PNO1 (RNA-binding protein PNO1) in Gallus gallus

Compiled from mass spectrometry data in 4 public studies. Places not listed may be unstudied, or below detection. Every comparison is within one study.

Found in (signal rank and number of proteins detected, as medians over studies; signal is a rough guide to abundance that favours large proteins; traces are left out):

DT40 cells	no. 1600 of 5100 (2 studies, 1100 to 2200)
midbrain	no. 1800 of 5800 (1 study)
bursa of Fabricius (Gallus gallus with Reticuloendotheliosis virus)	no. 3700 of 5600 (1 study)

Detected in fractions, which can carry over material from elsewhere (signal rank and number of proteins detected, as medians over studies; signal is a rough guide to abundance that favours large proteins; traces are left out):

DT40 cells, chromatin	no. 1500 of 5700 (1 study)